## Proteins of adult rat heart tissue months after fractionated cardiac irradiation, all dose groups pooled [1-345 of 2072]

Hearts of adult rats were sham-irradiated or given daily ionizing-radiation doses of 0.04, 0.3 or 1.2 Gy for 23 days (cumulative 0.92, 6.9 or 27.6 Gy), a schedule meant to mimic the cardiac exposure of patients receiving thoracic radiotherapy. Whole hearts were collected seven months after exposure ended, before functional decline was detected by strain echocardiography, and analysed by label-free mass spectrometry. This page pools all dose groups to describe what rat heart tissue contains.

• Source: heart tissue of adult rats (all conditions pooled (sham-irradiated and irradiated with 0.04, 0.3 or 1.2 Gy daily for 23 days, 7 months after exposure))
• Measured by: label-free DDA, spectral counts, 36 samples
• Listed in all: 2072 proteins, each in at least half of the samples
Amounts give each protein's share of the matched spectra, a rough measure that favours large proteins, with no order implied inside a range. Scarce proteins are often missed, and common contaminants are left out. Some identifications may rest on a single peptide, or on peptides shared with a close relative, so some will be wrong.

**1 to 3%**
Ahnak [A0A0G2JUA5]; Atp5f1a [F1LP05]; Atp5f1b [P10719]; Mb [Q9QZ76]; Myh6 [G3V885]; Tnnt2 [P50753].

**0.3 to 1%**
A1i3 [P14046]; Acadl [P15650]; Aco2 [Q9ER34]; Actn2 [D3ZCV0]; Alb [P02770]; Aldoa [P05065]; Atp2a2 [P11507]; Atp5pd [P31399]; Cavin1 [G3V8L9]; Ckm [A0A0G2JSP8]; Ckmt2 [P09605]; Cmya5 [M0R557]; Cryab [P23928]; Cycs [P62898]; Dld [Q6P6R2]; Fabp3 [P07483]; Gapdh [P04797]; Hadha [Q64428].
Hspd1 [P63039]; Hspe1 [P26772]; Idh2 [P56574]; Ldb3 [A0A096MJ01]; Ldhb [P42123]; Map4 [A0A0G2JW88]; Mdh2 [P04636]; Mybpc3 [P56741]; Myl2 [P08733]; Myl3 [P16409]; Myom2 [G3V7K1]; Myoz2 [A0A0G2KAQ5]; Naca [M0R9L0]; Nnt [Q5BJZ3]; Ogdh [Q5XI78]; Pdhb [P49432]; Pygm [G3V8V3]; Slc25a4 [Q6P9Y4].
Tnnc1 [Q4PP99]; Tnni3 [P23693]; Tpm1 [P04692]; Uqcrb [B2RYS2]; Uqcrc1 [Q68FY0].

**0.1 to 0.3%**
A1m [Q63041]; Acaa2 [G3V9U2]; Acadm [P08503]; Acads [P15651]; Acadvl [Q5M9H2]; Acat1 [P17764]; Acot2 [Q6IMX8]; Acsf2 [Q499N5]; Acsl1 [P18163]; Acss1 [D3ZZN3]; Actc1 [P68035]; Agl [D4AEH9].
Ak1 [P39069]; Akap12 [Q5QD51]; Akap2 [Q5U301]; Aldh2 [P11884]; Aldh6a1 [G3V7J0]; Anxa6 [Q6IMZ3]; Apoa1 [P04639]; Apoe [P02650]; Atp1a1 [P06685]; Atp5f1c [P35435]; Atp5me [P29419]; Atp5pb [P19511].
Atp5pf [P21571]; Atp5po [Q06647]; Bag3 [Q5U2U8]; C1qbp [O35796]; C3 [M0RBF1]; Caprin1 [A0A0G2K8H0]; Casq2 [F1M944]; Cast [P27321]; Cavin2 [Q66H98]; Cdh13 [Q8R490]; Chchd3 [D3ZUX5]; Cisd1 [B0K020].
Ckb [P07335]; Clip1 [A0A0G2K681]; Cltc [P11442]; Cox4i1 [P10888]; Cox5a [P11240]; Cox5b [P12075]; Cox6c2 [P11951]; Cp [A0A0G2K9I6]; Cs [G3V936]; Cyc1 [D3ZFQ8]; Dag1 [F1M8K0]; Dbi [Q6TXF3].
Des [P48675]; Dlat [P08461]; Dlst [Q01205]; Dmd [P11530]; Ech1 [Q62651]; Echs1 [P14604]; Eci1 [Q68G41]; Eef1a2 [P62632]; Eef2 [P05197]; Ehd2 [Q4V8H8]; Eno1 [M0R5J4]; Eno3 [P15429].
Etfa [P13803]; Etfb [Q68FU3]; Etfdh [Q66HF3]; Uncharacterized protein (F1LUD3); Fam162a [Q4QQV3]; Fh [P14408]; Got1 [P13221]; Got2 [P00507]; Gpi [Q6P6V0]; Gripap1 [Q9JHZ4]; Gyg1 [F8WFR6]; Hadh [Q9WVK7].
Hadhb [Q60587]; Hba1 [P01946]; Hbb [A0A0G2JSW3]; Hk1 [P05708]; Hmgb1 [P63159]; Hrc [G3V8S6]; Hsd17b10 [O70351]; Hsp90ab1 [P34058]; Hspa5 [P06761]; Hspa8 [P63018]; Hspa9 [P48721]; Hspb1 [G3V913].
Hspb6 [P97541]; Hspb7 [B5DFG4]; Igg-2a [P20760]; Immt [A0A0G2JVH4]; Itih4 [Q5EBC0]; Ivd [P12007]; Ldha [P04642]; Lmna [G3V8L3]; LOC100912599 [D3ZCZ9]; Maoa [P21396]; Mapt [F1LST4]; Mdh1 [O88989].
Mrps36 [M0R776]; Msn [A0A096MK30]; Mt-co2 [P00406]; Mug1 [Q03626]; Myl4 [M0R4E1]; Myl7 [A0A0G2K2W5]; Myom1 [A0A0G2K5P5]; Ndufa10 [Q561S0]; Ndufa13 [D3ZE15]; Ndufa7 [A9UMV9]; Ndufa9 [Q5BK63]; Ndufb7 [D3ZLT1].
Ndufs1 [Q66HF1]; Ndufs2 [Q641Y2]; Ndufs3 [D3ZG43]; Ndufs4 [Q5XIF3]; Ndufv1 [Q5XIH3]; Ndufv3 [G3V644]; Nebl [A0A0G2JWS2]; Nexn [Q9Z2J4]; Nipsnap2 [Q5RK08]; Nme2 [P19804]; Nppa [P01161]; Oxct1 [B2GV06].
ES1 protein homolog, mitochondrial (P56571); Palmd [Q4KM62]; Pbxip1 [A2VD12]; Pcca [A0A0G2K401]; Pccb [Q68FZ8]; Pdha1l1 [D4A5G8]; Pdlim5 [Q62920]; Pebp1 [P31044]; Pfkm [Q52KS1]; Pgam2 [P16290]; Pgk1 [P16617]; Pgm1 [Q499Q4].
Pkm [P11980]; Plin4 [M0R7S5]; Ppp1r12b [D3ZIC4]; Prdx6 [O35244]; Pygb [G3V6Y6]; Histone H2B type 1 (Q00715); Growth hormone-regulated TBC protein 1 (Q6TXE7); Rrbp1 [F1M853]; Ryr2 [B0LPN4]; Sdha [Q920L2]; Sdhb [P21913]; Selenbp1 [F1LRJ9].
Serbp1 [Q6AXS5]; Serpina1 [A0A0G2JZ73]; Slc25a11 [G3V6H5]; Slc25a12 [F1LX07]; Slc25a3 [Q6IRH6]; Sod1 [P07632]; Sod2 [P07895]; Sorbs1 [F1M8Z8]; Sptan1 [A0A0G2JZ69]; Sptbn1 [G3V6S0]; Srl [F1LWG8]; Stip1 [O35814].
Sucla2 [F1LM47]; Tacc2 [A0A0G2K598]; Tf [A0A0G2QC06]; Tln1 [G3V852]; Tns1 [F1LN42]; Tpi1 [P48500]; Tpr [F1MA98]; Trim72 [A0JPQ4]; Tubb4b [G3V7C6]; Uba1 [Q5U300]; Uba52 [P62986]; Uqcrc2 [P32551].
Uqcrfs1 [P20788]; Vcl [A0A0G2K8V2]; Vcp [P46462]; Vdac1 [Q9Z2L0]; Vim [P31000]; Ybx1 [Q3ZAV2]; Ywhae [P62260].

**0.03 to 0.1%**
AABR07060872.1 [A0A0H2UI36]; Acad9 [B1WC61]; Adssl1 [M0R629]; Aifm1 [Q9JM53]; Akr1b1 [P07943]; Anxa2 [Q07936]; Anxa5 [P14668]; Apoa4 [P02651]; Atic [O35567]; Atp5mc3 [Q71S46]; Atp5mf [D3ZAF6]; Atp5mg [Q6PDU7]; Bckdha [F7EV94]; Bsg [P26453]; Calm3 [P0DP31]; Calr [P18418]; Calu [G3V6S3]; Cav1 [P41350]; Cd36 [Q07969]; Cdh2 [G3V803]; Clu [G3V836]; Coq8a [Q5BJQ0]; Coq9 [Q68FT1]; Cox6b1 [D3ZD09]; Cox7a2 [P35171]; Cpt1b [Q63704].
Cpt2 [P18886]; Crybg3 [M0RDY6]; Csrp3 [G3V7U0]; Ctnna1 [Q5U302]; Dbt [B2GV15]; Decr1 [Q64591]; Dpysl2 [P47942]; Ehd1 [Q641Z6]; Fabp4 [Q5XFV4]; Fga [Q7TQ70]; Fkbp1a [Q62658]; Fkbp3 [G3V6L9]; Flnc [D3ZHA0]; Fth1 [Q66HI5]; Gdi1 [P50398]; Glud1 [P10860]; Gstm2 [P08010]; H4c2 [P62804]; Hibadh [P29266]; Hibch [Q5XIE6]; Hnrnpa2b1 [A7VJC2]; Hnrnpk [Q5D059]; Hp [P06866]; Hpx [P20059]; Hrg [A0A0G2K3G0]; Hsdl2 [Q4V8F9].
Hsp90aa1 [P82995]; Hspa4 [F1LRV4]; Hspg2 [F1LTJ5]; Idh3a [Q99NA5]; Idh3B [Q68FX0]; Jup [Q6P0K8]; Ktn1 [D4A4Z9]; Lama2 [F1M614]; Lamc1 [F1MAA7]; Letm1 [Q5XIN6]; Lmo7 [A0A0G2K174]; LOC299282 [A0A0G2JYK0]; Lrpprc [F1LM33]; Map1a [G3V7U2]; Mccc1 [F1LP30]; Mccc2 [Q5XIT9]; Me3 [A0A0G2K4C6]; Mrpl12 [D3ZXF9]; Myh7 [G3V8B0]; Myh9 [G3V6P7]; Ncl [Q5U328]; Ndrg2 [A0A0G2JSV0]; Ndufb10 [D4A0T0]; Ndufb8 [B2RYS8]; Ndufs8 [B0BNE6]; Ndufv2 [P19234].
Nit2 [Q497B0]; Npepps [F1M9V7]; Npm1 [P13084]; T-kininogen 2 (P08932); P4hb [P04785]; Pam [P14925]; Park7 [O88767]; Pdhx [A0A0G2JZH8]; Pdia3 [A0A0H2UHM5]; Perm1 [D3ZH76]; Pgam1 [P25113]; Phb1 [P67779]; Phb2 [A0A0G2KB63]; Plin3 [M0RA08]; Ppp1r12a [Q10728]; Ppp2r1a [Q5XI34]; Prdx3 [G3V7I0]; Prdx5 [Q9R063]; Prkar1a [P09456]; Psme1 [Q6P9V7]; Rab11fip5 [A0A0G2K1W1]; Rtn4 [Q9JK11]; Serpina3k [P05545]; Serpinc1 [Q5M7T5]; Sh3kbp1 [Q925Q9]; Slc9a3r2 [G3V6D9].
Smpx [Q925F0]; Sorbs2 [F1LPM3]; Stx12 [A0A0G2K4U8]; Suclg1 [A0A0H2UHE1]; Suclg2 [F1LPV8]; Tagln2 [Q5XFX0]; Tmpo [Q62733]; Tpd52l2 [Q6PCT3]; Tpm3 [Q63610]; Ttr [P02767]; Tuba1a [P68370]; Tufm [P85834]; Txlnb [A0A0G2K2T1]; Txnrd2 [Q9Z0J5]; Ubap2l [A0A0G2JYC6]; Uqcrq [Q7TQ16]; Vdac2 [P81155]; Vdac3 [A0A0G2JSR0]; Xirp1 [D4ABA9].

Sarcomeric proteins (cardiac troponins T, I and C, myosin-6, myosin light chains, tropomyosin) and mitochondrial energy enzymes (ATP synthase, TCA-cycle and respiratory-chain subunits, creatine kinases) dominate, as expected for cardiac muscle. Atrial natriuretic peptide reflects the inclusion of atrial tissue, while albumin and alpha-1-inhibitor 3 come from blood retained in the tissue. Values are each protein's share of all spectral counts, not absolute amounts, and spectral counts favour very large proteins such as AHNAK.